## NCU09265, Calreticulin in Neurospora crassa

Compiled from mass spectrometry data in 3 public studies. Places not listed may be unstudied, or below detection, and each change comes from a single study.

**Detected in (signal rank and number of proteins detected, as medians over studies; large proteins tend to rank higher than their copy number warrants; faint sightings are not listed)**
  mycelium	#250 of 3600 (1 study)
  conidia	#330 of 3600 (1 study)
  cultured cells	#360 of 3200 (2 studies, 290 to 430)